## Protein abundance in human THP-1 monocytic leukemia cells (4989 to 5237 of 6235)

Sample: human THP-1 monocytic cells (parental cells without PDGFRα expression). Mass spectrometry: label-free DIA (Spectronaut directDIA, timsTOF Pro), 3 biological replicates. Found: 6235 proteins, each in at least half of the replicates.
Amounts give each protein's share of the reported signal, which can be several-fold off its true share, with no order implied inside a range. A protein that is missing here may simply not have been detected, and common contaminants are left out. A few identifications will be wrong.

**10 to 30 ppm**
gene name	name
ABCC1	Multidrug resistance-associated protein 1
ABCC4	ATP-binding cassette sub-family C member 4
ABRAXAS1	BRCA1-A complex subunit Abraxas 1
ACAD10	Acyl-CoA dehydrogenase family member 10
ACTR8	Actin-related protein 8
ADAM15	Disintegrin and metalloproteinase domain-containing protein 15
ADSS1	Adenylosuccinate synthetase isozyme 1
AKAP9	A-kinase anchor protein 9
ALAS1	5-aminolevulinate synthase, non-specific, mitochondrial
AMMECR1	Nuclear protein AMMECR1
ANAPC10	Anaphase-promoting complex subunit 10
ANKRD13A	Ankyrin repeat domain-containing protein 13A
AOC1	Diamine oxidase [copper-containing]
AP1S1	AP-1 complex subunit sigma-1A
AP3M2	AP-3 complex subunit mu-2
ARHGAP11A	Rho GTPase-activating protein 11A
ARHGEF11	Rho guanine nucleotide exchange factor 11
ARIH2	E3 ubiquitin-protein ligase ARIH2
ARSD	Arylsulfatase D
ASXL2	Putative Polycomb group protein ASXL2
ATG101	Autophagy-related protein 101
ATP11B	Phospholipid-transporting ATPase IF
AURKB	Aurora kinase B
B3GLCT	Beta-1,3-glucosyltransferase
BLOC1S3	Biogenesis of lysosome-related organelles complex 1 subunit 3
BPGM	Bisphosphoglycerate mutase
BRD7	Bromodomain-containing protein 7
C11orf54	Ester hydrolase C11orf54
C17orf75	Protein Njmu-R1
C19orf47	Uncharacterized protein C19orf47
C5orf22	UPF0489 protein C5orf22
CAMKK2	Calcium/calmodulin-dependent protein kinase kinase 2
CARD19	Caspase recruitment domain-containing protein 19
CARNMT1	Carnosine N-methyltransferase
CBX6	Chromobox protein homolog 6
CCDC97	Coiled-coil domain-containing protein 97
CCM2	Cerebral cavernous malformations 2 protein
CCNL2	Cyclin-L2
CD59	CD59 glycoprotein
CD84	SLAM family member 5
CDCA2	Cell division cycle-associated protein 2
CDCA7L	Cell division cycle-associated 7-like protein
CDH2	Cadherin-2
CDIN1	CDAN1-interacting nuclease 1
CDYL	Chromodomain Y-like protein
CEP350	Centrosome-associated protein 350
CEP85	Centrosomal protein of 85 kDa
CETN2	Centrin-2
CETN3	Centrin-3
CHAC2	Glutathione-specific gamma-glutamylcyclotransferase 2
CISD3	CDGSH iron-sulfur domain-containing protein 3, mitochondrial
CLASRP	CLK4-associating serine/arginine rich protein
CLK3	Dual specificity protein kinase CLK3
CLN5	Bis(monoacylglycero)phosphate synthase CLN5
CNNM3	Metal transporter CNNM3
COA6	Cytochrome c oxidase assembly factor 6 homolog
COMMD3	COMM domain-containing protein 3
COMMD5	COMM domain-containing protein 5
COMMD9	COMM domain-containing protein 9
COPRS	Coordinator of PRMT5 and differentiation stimulator
COX15	Heme A synthase COX15
CUX1	Homeobox protein cut-like 1
CWC25	Pre-mRNA-splicing factor CWC25 homolog
CXXC5	CXXC-type zinc finger protein 5
DCAKD	Dephospho-CoA kinase domain-containing protein
DCP1A	mRNA-decapping enzyme 1A
DDX19B	ATP-dependent RNA helicase DDX19B
DENND4C	DENN domain-containing protein 4C
DGCR8	Microprocessor complex subunit DGCR8
DHDDS	Dehydrodolichyl diphosphate synthase complex subunit DHDDS
DHRS13	Dehydrogenase/reductase SDR family member 13
DPH1	2-(3-amino-3-carboxypropyl)histidine synthase subunit 1
DROSHA	Ribonuclease 3
DUS2	tRNA-dihydrouridine(20) synthase [NAD(P)+]-like
DVL3	Segment polarity protein dishevelled homolog DVL-3
DYNLT3	Dynein light chain Tctex-type 3
ECI2	Enoyl-CoA delta isomerase 2
EHBP1	EH domain-binding protein 1
ENDOD1	Endonuclease domain-containing 1 protein
ENDOG	Endonuclease G, mitochondrial
ENPP4	Bis(5'-adenosyl)-triphosphatase ENPP4
ERCC1	DNA excision repair protein ERCC-1
ERCC3	General transcription and DNA repair factor IIH helicase/translocase subunit XPB
ESS2	Splicing factor ESS-2 homolog
ETNK1	Ethanolamine kinase 1
EXT2	Exostosin-2
FAIM	Fas apoptotic inhibitory molecule 1
FARS2	Phenylalanine--tRNA ligase, mitochondrial
FBXL18	F-box/LRR-repeat protein 18
FBXO3	F-box only protein 3
FIG4	Polyphosphoinositide phosphatase
FPGS	Folylpolyglutamate synthase, mitochondrial
FRA10AC1	Protein FRA10AC1
FRY	Protein furry homolog
FXN	Frataxin, mitochondrial
FYB1	FYN-binding protein 1
FYTTD1	UAP56-interacting factor
GANC	Neutral alpha-glucosidase C
GATC	Glutamyl-tRNA(Gln) amidotransferase subunit C, mitochondrial
GCC2	GRIP and coiled-coil domain-containing protein 2
GEMIN6	Gem-associated protein 6
GIGYF1	GRB10-interacting GYF protein 1
GIMAP2	GTPase IMAP family member 2
GLT8D1	Glycosyltransferase 8 domain-containing protein 1
GNB1L	Guanine nucleotide-binding protein subunit beta-like protein 1
GOLGA4	Golgin subfamily A member 4
GPATCH1	G patch domain-containing protein 1
GPCPD1	Glycerophosphocholine phosphodiesterase GPCPD1
GPRIN1	G protein-regulated inducer of neurite outgrowth 1
HLX	H2.0-like homeobox protein
HPS1	BLOC-3 complex member HPS1
HS2ST1	Heparan sulfate 2-O-sulfotransferase 1
IFIH1	Interferon-induced helicase C domain-containing protein 1
ING3	Inhibitor of growth protein 3
INPP5A	Inositol polyphosphate-5-phosphatase A
IPO13	Importin-13
IRAK3	Interleukin-1 receptor-associated kinase 3
ISCU	Iron-sulfur cluster assembly enzyme ISCU
ISOC2	Isochorismatase domain-containing protein 2
ITGAV	Integrin alpha-V
ITPRIP	Inositol 1,4,5-trisphosphate receptor-interacting protein
IVNS1ABP	Influenza virus NS1A-binding protein
KANSL2	KAT8 regulatory NSL complex subunit 2
KCTD18	BTB/POZ domain-containing protein KCTD18
KCTD9	BTB/POZ domain-containing protein KCTD9
KDM1B	Lysine-specific histone demethylase 2
KLF13	Krueppel-like factor 13
KLHL22	Kelch-like protein 22
L3MBTL2	Lethal(3)malignant brain tumor-like protein 2
L3MBTL3	Lethal(3)malignant brain tumor-like protein 3
LCMT2	tRNA wybutosine-synthesizing protein 4
LRMDA	Leucine-rich melanocyte differentiation-associated protein
MAP4K2	Mitogen-activated protein kinase kinase kinase kinase 2
MBTD1	MBT domain-containing protein 1
MED12	Mediator of RNA polymerase II transcription subunit 12
MED14	Mediator of RNA polymerase II transcription subunit 14
MED24	Mediator of RNA polymerase II transcription subunit 24
METTL15	12S rRNA N(4)-cytidine methyltransferase METTL15
MGA	MAX gene-associated protein
MICAL3	[F-actin]-monooxygenase MICAL3
MICU1	Calcium uptake protein 1, mitochondrial
MID1IP1	Mid1-interacting protein 1
MILR1	Allergin-1
MIPEP	Mitochondrial intermediate peptidase
MKNK1	MAP kinase-interacting serine/threonine-protein kinase 1
MLF2	Myeloid leukemia factor 2
MPP2	MAGUK p55 subfamily member 2
MROH1	Maestro heat-like repeat-containing protein family member 1
MSL1	Male-specific lethal 1 homolog
MTMR2	Phosphatidylinositol-3,5-bisphosphate 3-phosphatase MTMR2
MTRR	Methionine synthase reductase
NAA30	N-alpha-acetyltransferase 30
NBEAL2	Neurobeachin-like protein 2
NCDN	Neurochondrin
NEK3	Serine/threonine-protein kinase Nek3
NISCH	Nischarin
NOTCH1	Neurogenic locus notch homolog protein 1
NUDT16	U8 snoRNA-decapping enzyme
NUDT7	Peroxisomal coenzyme A diphosphatase NUDT7
NUP42	Nucleoporin NUP42
NXF3	Nuclear RNA export factor 3
OPTN	Optineurin
OTUD7B	OTU domain-containing protein 7B
PAPSS1	Bifunctional 3'-phosphoadenosine 5'-phosphosulfate synthase 1
PASK	PAS domain-containing serine/threonine-protein kinase
PCNT	Pericentrin
PDE6D	Retinal rod rhodopsin-sensitive cGMP 3',5'-cyclic phosphodiesterase subunit delta
PGAP4	GPI-N-acetylgalactosamine transferase PGAP4
PIEZO1	Piezo-type mechanosensitive ion channel component 1
PIGB	GPI alpha-1,2-mannosyltransferase 3
PIK3R2	Phosphatidylinositol 3-kinase regulatory subunit beta
PKMYT1	Membrane-associated tyrosine- and threonine-specific cdc2-inhibitory kinase
POLG	DNA polymerase subunit gamma-1
POLR1D	Protein POLR1D, isoform 2
POLR2I	DNA-directed RNA polymerase II subunit RPB9
PREPL	Prolyl endopeptidase-like
PRORP	Mitochondrial ribonuclease P catalytic subunit
PRUNE1	Exopolyphosphatase PRUNE1
PSRC1	Proline/serine-rich coiled-coil protein 1
PTX3	Pentraxin-related protein PTX3
RALGAPA2	Ral GTPase-activating protein subunit alpha-2
RAPGEF1	Rap guanine nucleotide exchange factor 1
RBM23	Probable RNA-binding protein 23
RFX2	DNA-binding protein RFX2
RHBDF2	Inactive rhomboid protein 2
RIN1	Ras and Rab interactor 1
RMND5A	E3 ubiquitin-protein transferase RMND5A
RPS6KB2	Ribosomal protein S6 kinase beta-2
SCRN3	Secernin-3
SDHD	Succinate dehydrogenase [ubiquinone] cytochrome b small subunit, mitochondrial
SENP6	Sentrin-specific protease 6
SEPSECS	O-phosphoseryl-tRNA(Sec) selenium transferase
SEPTIN3	Neuronal-specific septin-3
SESN2	Sestrin-2
SF3B5	Splicing factor 3B subunit 5
SIRPB1	Signal-regulatory protein beta-1
SIRT5	NAD-dependent protein deacylase sirtuin-5, mitochondrial
SLC25A32	Solute carrier family 25 member 32
SLC27A1	Long-chain fatty acid transport protein 1
SLC2A9	Solute carrier family 2, facilitated glucose transporter member 9
SLC30A6	Zinc transporter 6
SLC31A1	High affinity copper uptake protein 1
SLC33A1	Acetyl-coenzyme A transporter 1
SMIM12	Small integral membrane protein 12
SMYD5	Protein-lysine N-trimethyltransferase SMYD5
SNRPN	Small nuclear ribonucleoprotein-associated protein N
SP2	Transcription factor Sp2
SPIN1	Spindlin-1
SRA1	Steroid receptor RNA activator 1
TADA3	Transcriptional adapter 3
TCF12	Transcription factor 12
TDRD3	Tudor domain-containing protein 3
TGFBRAP1	Transforming growth factor-beta receptor-associated protein 1
THADA	tRNA (32-2'-O)-methyltransferase regulator THADA
THAP12	52 kDa repressor of the inhibitor of the protein kinase
TMBIM6	Bax inhibitor 1
TMEM38B	Trimeric intracellular cation channel type B
TOP3A	DNA topoisomerase 3-alpha
TOP3B	DNA topoisomerase 3-beta-1
TRAF6	TNF receptor-associated factor 6
TRHDE	Thyrotropin-releasing hormone-degrading ectoenzyme
TRPC4AP	Short transient receptor potential channel 4-associated protein
TTC39B	Tetratricopeptide repeat protein 39B
TUBE1	Tubulin epsilon chain
TUSC2	Tumor suppressor candidate 2
TXNDC11	Thioredoxin domain-containing protein 11
TYROBP	TYRO protein tyrosine kinase-binding protein
UBE2F	NEDD8-conjugating enzyme UBE2F
UBR2	E3 ubiquitin-protein ligase UBR2
USP3	Ubiquitin carboxyl-terminal hydrolase 3
VMA12	Vacuolar ATPase assembly protein VMA12
VMA22	Vacuolar ATPase assembly protein VMA22
VPS37A	Vacuolar protein sorting-associated protein 37A
VPS53	Vacuolar protein sorting-associated protein 53 homolog
VRK2	Serine/threonine-protein kinase VRK2
WASHC2A	WASH complex subunit 2A
WDR13	WD repeat-containing protein 13
WEE1	Wee1-like protein kinase
YRDC	Threonylcarbamoyl-AMP synthase
ZBED1	E3 SUMO-protein ligase ZBED1
ZC3H12D	Probable ribonuclease ZC3H12D
ZNF124	Zinc finger protein 124
ZNF292	Zinc finger protein 292
ZNF384	Zinc finger protein 384
ZNF609	Zinc finger protein 609
ZNF668	Zinc finger protein 668
ZNF684	Zinc finger protein 684
ZNF768	Zinc finger protein 768
ZYG11B	Protein zyg-11 homolog B